**Homo sapiens WDHD1 WD repeat and HMG-box DNA-binding protein 1 (entries 1 to 261 of 784)**

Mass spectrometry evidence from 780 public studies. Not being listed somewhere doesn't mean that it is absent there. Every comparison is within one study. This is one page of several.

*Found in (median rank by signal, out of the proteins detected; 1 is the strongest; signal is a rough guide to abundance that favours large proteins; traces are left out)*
• naive pluripotent stem cells — #90 of 4300 (1 study)
• NALM-6 cells — #230 of 8100 (1 study)
• 143B cells — #180 of 4500 (1 study)
• embryoid bodies — #240 of 7200 (1 study)
• LM2 cells — #250 of 7400 (1 study)
• HCT-15 cells — #210 of 5400 (1 study)
• cultured breast cell line — #260 of 6900 (1 study)
• RC-K8 cells — #410 of 7800 (1 study)
• stem cell-derived cerebral organoids — #390 of 5600 (1 study)
• TEX cells — #440 of 6800 (1 study)
• GSC456 glioblastoma stem cells — #440 of 7000 (1 study)
• ovarian clear cell carcinoma cells — #510 of 6100 (1 study)
• hematopoietic stem cells — #410 of 3500 (1 study)
• JJN-3 cells — #670 of 8400 (1 study)
• HaCaT cells (Homo sapiens with Human alphaherpesvirus 1) — #560 of 5800 (1 study)
• OCI-Ly1 cells — #680 of 7900 (1 study)
• KYSE-270 cells — #700 of 8300 (1 study)
• cervical squamous cell carcinoma cells — #630 of 6300 (1 study)
• A549 cells (Homo sapiens with Simian adenovirus Y25 with Severe acute respiratory syndrome coronavirus 2) — #640 of 6400 (1 study)
• SCC13 cells — #540 of 4400 (1 study)
• iPS cells — #470 of 3400 (5 studies, 440 to 2100)
• SNU-C5 cells (Homo sapiens with Escherichia coli) — #820 of 9100 (1 study)
• KBM-7 cells — #770 of 7500 (1 study)
• imBMEP-A cells — #530 of 3500 (1 study)
• MOLT-4 cells — #670 of 5600 (2 studies, 460 to 880)
• SNU-C5 cells — #800 of 8000 (1 study)
• LNCaP AI cells — #780 of 6700 (1 study)
• Panc 10.05 cells — #720 of 5500 (1 study)
• osteosarcoma cells — #820 of 7100 (1 study)
• cancer cell lines — #860 of 6900 (2 studies, 610 to 1100)
• 1321N1 cells — #1100 of 11000 (1 study)
• induced pluripotent stem cells — #910 of 7000 (20 studies, middle half 680 to 1700)
• U1 cells (Homo sapiens with Human immunodeficiency virus 1) — #890 of 6400 (1 study)
• embryonic stem cells — #930 of 7100 (6 studies, 300 to 1200)
• H9 embryonic stem cells — #750 of 4600 (1 study)
• skull — #650 of 3300 (1 study)
• HLE-B3 cells — #780 of 4600 (1 study)
• NT2-D1 cells — #800 of 4800 (1 study)
• SCaBER cells — #860 of 5400 (1 study)
• NCI-H1568 cells — #1000 of 7200 (1 study)
• 293T cells (Homo sapiens with Severe acute respiratory syndrome coronavirus 2) — #1000 of 7600 (1 study)
• 2102Ep cells — #680 of 3200 (1 study)
• trophectoderm-like cells — #1100 of 8600 (1 study)
• pluripotent stem cells — #940 of 5600 (1 study)
• Ishikawa cells — #1000 of 6800 (1 study)
• D283 Med cells — #1200 of 9600 (1 study)
• JeKo-1 cells — #940 of 5500 (1 study)
• MEL202 R625G-DEG cells — #1100 of 7900 (1 study)
• luminal progenitor cells — #980 of 5800 (1 study)
• KG-1a cells — #1000 of 6000 (1 study)
• SU.86.86 cells — #1200 of 7900 (1 study)
• MDA-MB-231-LM2 cells — #1000 of 5600 (1 study)
• HUVEC-CS cells — #1000 of 5900 (1 study)
• T-ALL cells — #1200 of 7500 (1 study)
• TIG-3 cells — #1100 of 6700 (1 study)
• SEM cells — #1200 of 8100 (1 study)
• HAP1 cells — #1100 of 7000 (12 studies, middle half 690 to 1600)
• bladder cancer cell lines — #960 of 4900 (1 study)
• ChiPS4 cells — #860 of 3900 (1 study)
• HPAC cells — #1100 of 6100 (1 study)
• A549-hACE2 cells (Homo sapiens with Severe acute respiratory syndrome coronavirus 2) — #1200 of 6700 (1 study)
• mammary epithelial and breast cancer cell lines — #940 of 4300 (1 study)
• PC-3 and PC-3M cells — #740 of 2600 (1 study)
• CCRF-CEM cells — #880 of 3600 (1 study)
• WaGa cells (Homo sapiens with Merkel cell polyomavirus) — #940 of 4200 (1 study)
• PNT1A cells — #1100 of 5300 (1 study)
• LOUCY cells — #890 of 3600 (1 study)
• KARPAS-45 cells — #860 of 3400 (1 study)
• fibroblasts (Homo sapiens with Human betaherpesvirus 5) — #1200 of 6900 (1 study)
• OVCAR-8 cells — #1200 of 6300 (2 studies, 460 to 1900)
• GP2d cells — #1200 of 6200 (1 study)
• giant cell tumor of bone cells — #1300 of 7000 (1 study)
• 1BR3-hTERT cells — #1300 of 7400 (1 study)
• A549 cells (Homo sapiens with Human adenovirus C serotype 5) — #1200 of 5600 (1 study)
• A549-hACE2 cells — #1300 of 6700 (1 study)
• HFFF2 cells (Homo sapiens with Human betaherpesvirus 5) — #1300 of 6800 (1 study)
• HPB-ALL cells — #890 of 3200 (1 study)
• NCI-H929 cells — #1400 of 8500 (1 study)
• HFFF-TERT fibroblasts (Homo sapiens with Vaccinia virus) — #1300 of 6900 (2 studies, 1100 to 1500)
• AMO-1 cells — #820 of 2600 (1 study)
• SUP-T1 cells — #890 of 3100 (1 study)
• SW1990 cells — #1300 of 7000 (1 study)
• prostate cancer cells — #1500 of 8400 (2 studies, 1000 to 2000)
• LS180 cells — #1700 of 11000 (1 study)
• LX-2 cells — #1400 of 7300 (2 studies, 1200 to 1600)
• Ewing sarcoma cells — #1400 of 7300 (1 study)
• BT-20 cells — #1500 of 8100 (1 study)
• KG-1 cells — #1300 of 6000 (1 study)
• HaCaT cells — #1300 of 5800 (5 studies, 570 to 3700)
• OMM2.3 cells — #950 of 3300 (1 study)
• BT-549 cells — #1400 of 7000 (3 studies, 1100 to 1900)
• cultured cancer cells — #1500 of 8300 (1 study)
• 451Lu cells — #1000 of 4000 (1 study)
• PEER cells — #970 of 3400 (1 study)
• Jurkat cells — #1300 of 6200 (17 studies, middle half 1100 to 1800)
• DU145 cells — #1300 of 6200 (2 studies, 840 to 1800)
• HL-60 cells — #1200 of 5400 (5 studies, 460 to 2000)
• ALL-SIL cells — #980 of 3300 (1 study)
• urothelial cells (Homo sapiens with BK polyomavirus) — #1500 of 7500 (1 study)
• RKO cells — #1300 of 5600 (8 studies, middle half 1100 to 1800)
• Huh7 cells (Homo sapiens with Severe acute respiratory syndrome coronavirus 2) — #1500 of 7600 (1 study)
• PC-3 cells — #1400 of 6400 (9 studies, middle half 920 to 1900)
• glioblastoma cells — #1300 of 5400 (2 studies, 1200 to 1400)
• colorectal tumor — #1800 of 10000 (1 study)
• C-28/I2 cells — #1100 of 3800 (1 study)
• COR-L24 cells — #1600 of 8500 (1 study)
• HFFF-TERT fibroblasts — #1500 of 6900 (2 studies, 1300 to 1700)
• A1847 cells — #1200 of 4400 (1 study)
• RS4;11 cells — #1400 of 5800 (1 study)
• fibroblasts (Homo sapiens with Murine respirovirus) — #1600 of 7300 (1 study)
• PLB-985 cells — #1400 of 5900 (1 study)
• A2780 cells — #1600 of 7300 (3 studies)
• lymphoma cell lines — #1800 of 9100 (1 study)
• renal proximal tubular epithelial cells (Homo sapiens with BK polyomavirus) — #1600 of 7500 (1 study)
• A673 cells — #1400 of 5900 (2 studies, 990 to 1900)
• ML-2 cells — #1400 of 5800 (1 study)
• HT-29 cells — #1600 of 7500 (5 studies, 790 to 4300)
• iPSC-derived cardiomyocytes — #1700 of 8600 (2 studies, 1200 to 2300)
• hESC-derived organoids — #1600 of 7200 (1 study)
• SET-2 cells — #1400 of 5900 (1 study)
• bone marrow mesenchymal stem cells — #1600 of 7100 (1 study)
• SNU-423 cells — #1500 of 6600 (1 study)
• Calu-3 cells (Homo sapiens with Severe acute respiratory syndrome coronavirus 2) — #1600 of 7400 (3 studies, 1500 to 4500)
• HD-MB03 cells — #1200 of 4300 (2 studies, 1100 to 1400)
• MCF7 and T47D cells — #1600 of 7400 (1 study)
• Kasumi-1 cells — #1300 of 4500 (3 studies, 1200 to 1800)
• urothelial cells — #1700 of 7500 (1 study)
• MOLT-16 cells — #1100 of 3400 (1 study)
• HFFF-TERT fibroblasts (Homo sapiens with Human betaherpesvirus 5) — #1600 of 7000 (2 studies, 1500 to 1700)
• LP-1 cells — #1700 of 8100 (1 study)
• SW620 cells — #1600 of 6500 (5 studies, 480 to 2900)
• tumor pericytes — #1400 of 5600 (1 study)
• Merkel cell carcinoma xenograft tumor (Homo sapiens with Mus musculus) — #2000 of 11000 (1 study)
• Ramos cells — #1300 of 4500 (5 studies, 1100 to 2100)
• NCI-H23 cells — #1500 of 5400 (2 studies, 1400 to 1500)
• urothelial tumoroids — #1200 of 3800 (1 study)
• EA.hy926 cells — #1800 of 7900 (2 studies, 1600 to 1900)
• KM12L4a cells — #1500 of 5600 (1 study)
• U2OS cells — #1600 of 6600 (13 studies, middle half 1400 to 2500)
• SK-N-BE(2) cells (Homo sapiens with Human alphaherpesvirus 3) — #1500 of 5600 (1 study)
• A549 cells (Homo sapiens with Influenza A virus) — #1700 of 7100 (4 studies, 900 to 2900)
• PL-21 cells — #1500 of 5700 (1 study)
• AC16 cells (Homo sapiens with Severe acute respiratory syndrome coronavirus 2) — #1300 of 4400 (1 study)
• P12-ICHIKAWA cells — #1200 of 3300 (1 study)
• MFM223 and MDA-MB-231 cells — #1700 of 6900 (1 study)
• HT-1080 cells — #1800 of 8200 (3 studies, 190 to 2100)
• SK-MEL-28 cells — #2100 of 11000 (1 study)
• Mono-Mac-6 cells — #1600 of 6000 (1 study)
• SD-1 cells — #1600 of 5700 (1 study)
• SUM159PT cells — #1600 of 5600 (5 studies, 1100 to 3100)
• DAOY cells — #1600 of 5900 (2 studies, 1400 to 1900)
• MM6 cells — #1600 of 5900 (1 study)
• HK-2 cells (Homo sapiens with Severe acute respiratory syndrome coronavirus 2) — #1400 of 4300 (1 study)
• SK-N-BE(2) cells — #1700 of 6600 (2 studies, 1500 to 1900)
• renal proximal tubular epithelial cells — #1800 of 7500 (1 study)
• A549-ACE2 cells — #1600 of 5700 (3 studies, 510 to 1700)
• foreskin fibroblasts — #1800 of 7200 (1 study)
• neural progenitor cells — #1800 of 7300 (3 studies, 1100 to 3500)
• OE33 cells — #1600 of 5500 (1 study)
• Hep3B2.1-7 cells — #1700 of 6600 (1 study)
• UM-UC-3 cells — #1400 of 4100 (2 studies, 1200 to 1500)
• HEK293T cells — #1600 of 5500 (42 studies, middle half 1200 to 2400)
• Expi293F cells — #1300 of 3400 (1 study)
• A549 cells (Homo sapiens with Influenza B virus) — #1600 of 5300 (1 study)
• 293T cells — #1600 of 5400 (2 studies, 1100 to 2200)
• Huh7 cells (Homo sapiens with MERS coronavirus) — #1800 of 6900 (1 study)
• 1411H cells — #1000 of 2100 (1 study)
• OECM-1 cells — #1800 of 6700 (1 study)
• HCT116 cells — #1600 of 5400 (31 studies, middle half 1000 to 2300)
• LS1034 cells — #2000 of 7900 (1 study)
• NB4 cells — #1700 of 6000 (1 study)
• A549-ACE2 cells (Homo sapiens with Severe acute respiratory syndrome coronavirus 2) — #1700 of 5700 (3 studies, 590 to 1700)
• IMR-32 cells — #1300 of 3200 (1 study)
• NCI-H660 cells — #2200 of 9500 (1 study)
• H1792 cells — #1200 of 2900 (1 study)
• NT2 cells — #1800 of 6100 (2 studies, 1200 to 2300)
• K562 cells — #1700 of 6000 (22 studies, middle half 1300 to 2400)
• MKL-1 cells (Homo sapiens with Merkel cell polyomavirus) — #1400 of 3900 (1 study)
• EOL-1 cells — #1800 of 5900 (1 study)
• UT-7 cells — #1800 of 5900 (1 study)
• PeTa cells — #1400 of 3700 (1 study)
• Ewing sarcoma xenograft tumors (Homo sapiens with Mus musculus) — #1700 of 5600 (1 study)
• gastric cancer cell lines — #2000 of 7500 (1 study)
• BeWo b30 cells — #1500 of 4000 (1 study)
• iPSC-derived midbrain progenitor cells — #1900 of 6700 (1 study)
• HSB-2 cells — #1300 of 3300 (1 study)
• SIG-M5 cells — #1800 of 5800 (1 study)
• A549-ACE2 cells (Homo sapiens with Severe acute respiratory syndrome-related coronavirus) — #1800 of 5700 (1 study)
• MIA PaCa-2 cells — #1800 of 6100 (9 studies, middle half 870 to 3000)
• cancer-associated fibroblasts — #1900 of 6400 (1 study)
• A549 cells — #1900 of 6500 (23 studies, middle half 1200 to 2600)
• MCF-7 cells — #1800 of 5900 (23 studies, middle half 1200 to 2200)
• neural stem cells — #2200 of 8400 (2 studies, 1700 to 2700)
• OCI-AML5 cells — #1800 of 5900 (1 study)
• neuroblastoma cells — #1500 of 3800 (1 study)
• A375R cells — #1800 of 5600 (1 study)
• CD34+ hematopoietic stem/progenitor cells — #2000 of 7000 (1 study)
• BJ-5ta cells — #1900 of 6400 (1 study)
• 22Rv1 cells — #1700 of 5200 (7 studies, 1400 to 2600)
• HEL92.1.7 cells — #1800 of 5800 (1 study)
• colorectal cancer organoids — #1900 of 6200 (1 study)
• BT-474 cells — #1900 of 5800 (4 studies, 950 to 3900)
• HBEC3-KT cells — #1700 of 4600 (1 study)
• MDA-MB-231 cells — #1700 of 4800 (32 studies, middle half 990 to 2100)
• SaOS-2 cells — #1800 of 5400 (2 studies, 1400 to 2300)
• iPSC-derived neuronal cells — #2200 of 7600 (1 study)
• Mast97 cells — #2300 of 8700 (1 study)
• iPSC-derived cardiac cells — #2100 of 6800 (1 study)
• dermal microvascular endothelial cells — #2000 of 6700 (2 studies, 1800 to 2300)
• NIH:OVCAR-3 cells — #1800 of 4900 (1 study)
• K029A cells — #2000 of 6600 (1 study)
• VM-Cub-1 cells — #1200 of 2400 (1 study)
• KM12 cells — #1900 of 5500 (2 studies, 1600 to 2100)
• hCMEC/D3 cells — #1900 of 5500 (2 studies, 1300 to 2400)
• Huh7 cells (Homo sapiens with SARS coronavirus) — #2000 of 6500 (1 study)
• PL45 cells — #1300 of 2500 (1 study)
• U937 cells — #1900 of 5400 (6 studies, 480 to 2000)
• prostate tumor orthograft (Homo sapiens with Mus musculus) — #1400 of 3000 (1 study)
• MD55A3 cells — #2200 of 7700 (1 study)
• IGROV1 cells — #1800 of 5200 (1 study)
• Hs 578T cells — #1900 of 5500 (1 study)
• osteoblasts — #2200 of 7100 (1 study)
• SW480 and SW620 cells — #1600 of 3700 (1 study)
• Caki-1 cells — #1200 of 2200 (1 study)
• SH-SY5Y cells — #2200 of 7500 (12 studies, middle half 1900 to 3000)
• THP-1 cells — #1900 of 5500 (14 studies, middle half 1600 to 2500)
• SW48 cells — #1500 of 3400 (1 study)
• MDA-MB-468 cells — #2100 of 6700 (3 studies, 2100 to 2400)
• neural stem cell spheroids — #1300 of 2600 (1 study)
• OCI-AML2 cells — #1900 of 5200 (2 studies, 1700 to 2100)
• pancreatic stellate cells — #1700 of 4200 (1 study)
• HPNE cells — #1800 of 4900 (1 study)
• astrocytes — #1300 of 2400 (1 study)
• Caco-2 cells — #2000 of 5700 (4 studies, 1700 to 2500)
• HEK293 cells — #2200 of 6800 (37 studies, middle half 1500 to 2800)
• ME-1 cells — #2000 of 5800 (1 study)
• OPM-2 cells — #2400 of 8100 (1 study)
• T24 cells — #2000 of 5700 (3 studies, 1100 to 3300)
• iPSC-derived neurons — #2400 of 8100 (3 studies, 1200 to 5400)
• SKOV3-IP1 cells — #2200 of 6300 (1 study)
• fibroblasts — #2300 of 7300 (3 studies, 1600 to 2500)
• fibroblasts (Homo sapiens with human cytomegalovirus) — #2200 of 6600 (1 study)
• NCI-H2030 cells — #2000 of 5600 (2 studies, 2000 to 2100)
• BxPC-3 cells — #1600 of 3400 (2 studies)
• T cells — #1800 of 4400 (5 studies, 1000 to 3000)
• MEG-01 cells — #2400 of 7400 (1 study)
• MOLM-13 cells — #2100 of 5800 (3 studies, 1100 to 3100)
• U-87 MG cells — #2400 of 7900 (2 studies, 1600 to 3300)
• Caco-2 cells (Homo sapiens with Severe acute respiratory syndrome coronavirus 2) — #2000 of 5100 (4 studies, 1700 to 2600)
• iPSC-derived cardiomyocyte differentiation culture — #1800 of 4400 (1 study)
• BLM cells — #2500 of 7700 (1 study)
• ES-2 cells — #2000 of 4800 (1 study)
• LS174T cells — #1900 of 4700 (2 studies, 1800 to 2100)
• THP-1 cells (Homo sapiens with Semliki Forest virus) — #2000 of 4900 (1 study)
• HMC3 cells — #2500 of 8100 (2 studies, 2400 to 2700)
• HCCLM3 cells — #2200 of 5800 (1 study)
• HSMM-C3 cells — #1800 of 4100 (1 study)
• HPAF-II cells — #2000 of 4900 (1 study)
• H441 cells — #2500 of 7600 (3 studies, 1000 to 2500)
• triple-negative breast cancer cells — #1400 of 2300 (1 study)
• WM239A cells — #2500 of 7200 (1 study)